**UGT75D1 – UDP-glycosyltransferase 75D1 in Arabidopsis thaliana**

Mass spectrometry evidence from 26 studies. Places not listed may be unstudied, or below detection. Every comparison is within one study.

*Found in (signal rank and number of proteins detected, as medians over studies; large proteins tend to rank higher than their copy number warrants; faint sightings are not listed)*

seedling (Arabidopsis thaliana with Actinacidiphila cocklensis) | no. 960 of 2400 (1 study)
root | no. 1700 of 7100 (4 studies, 1500 to 2600)
seedling (Arabidopsis thaliana with Actinacidiphila bryophytorum) | no. 1100 of 2400 (1 study)
leaf epidermis | no. 1500 of 3700 (1 study)
leaf epidermis (Arabidopsis thaliana with Fusarium graminearum) | no. 1600 of 3600 (1 study)
shoot | no. 2100 of 6000 (3 studies, 690 to 2600)
seedling | no. 1900 of 4500 (12 studies, middle half 1600 to 2200)
whole plant | no. 2400 of 4800 (4 studies, 1500 to 2900)
seed | no. 3200 of 7800 (1 study)

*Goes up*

leaves of 28-day-old Arabidopsis thaliana plants | pNHP1 line vs wild type | 1.7-fold (n=3)
seeds of Arabidopsis thaliana accession Col-0 | imbibed (48 h) vs after-ripened seeds, monosomal fraction | 4.5-fold (n=3)
whole seedlings of Arabidopsis thaliana Col-0 grown 3 days in the dark | 24 h white light vs 0 h (etiolated) | 1.8-fold (n=3)
whole seedlings of Arabidopsis thaliana Col-0 grown 3 days in the dark | 72 h white light vs 0 h (etiolated) | 2.5-fold (n=3)
whole seedlings of Arabidopsis thaliana Col-0 grown 3 days in the dark | 96 h white light vs 0 h (etiolated) | 2.6-fold (n=3)
Arabidopsis thaliana plants | carbon starvation vs control with carbon, in atg5 knockout | 3.4-fold (n=4)
Arabidopsis thaliana plants | nitrogen starvation vs control with nitrogen, in atg5 knockout | 1.6-fold (n=4)
Arabidopsis thaliana plants | carbon starvation vs control with carbon, in atg7 knockout | 2.6-fold (n=4)
Arabidopsis thaliana plants | carbon starvation vs control with carbon, in atg8 nine-gene mutant | 3.3-fold (n=4)

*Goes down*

rosette leaves of 7-week-old Arabidopsis thaliana Col-0 plants grown in short days | gnat7 knockout vs wild type | 1.9-fold (n=4)
seeds of Arabidopsis thaliana accession Cvi-0 vs seeds of Arabidopsis thaliana accession Col-0 | Cvi-0 vs Col-0, imbibed seeds, monosomal fraction | 5.2-fold (n=3)
seeds of Arabidopsis thaliana accession Cvi-0 vs seeds of Arabidopsis thaliana accession Col-0 | Cvi-0 vs Col-0, imbibed seeds, polysomal fraction | 5.5-fold (n=3)
seedlings of Arabidopsis thaliana Col-0 | gun1-101 clpc1 double mutant (20 days) vs wild type (11 days) | 1.6-fold (n=3)
axenic Arabidopsis thaliana seedlings grown in vitro for 24 days | chs5 mutant vs Col-0 wild type, both mock-inoculated | 1.5-fold (n=3)
6-day-old Arabidopsis thaliana Col-0 seedlings | lincomycin vs untreated, in Col-0 | 3.7-fold (n=3)